Si:dkey-164f24.2 (si:dkey-164f24.2), Danio rerio

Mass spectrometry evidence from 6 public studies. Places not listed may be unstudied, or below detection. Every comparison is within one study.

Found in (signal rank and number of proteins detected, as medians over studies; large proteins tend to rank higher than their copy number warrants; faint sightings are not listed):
  eye | no. 370 of 2700 (1 study)
  atrium | no. 640 of 5300 (1 study)
  ventricle | no. 790 of 5000 (1 study)
  heart | no. 440 of 1200 (1 study)
  embryo | no. 3100 of 7700 (1 study)
  larva | no. 3300 of 6000 (1 study)

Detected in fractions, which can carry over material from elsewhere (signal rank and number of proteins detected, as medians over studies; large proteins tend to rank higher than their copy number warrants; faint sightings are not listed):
  lens, cortex | no. 82 of 1600 (1 study)
  lens, nucleus | no. 150 of 1500 (1 study)

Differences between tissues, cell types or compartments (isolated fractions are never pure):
  lens nucleus vs lens cortex, in lens of adult wild-type AB zebrafish: 2-fold lower (n=3)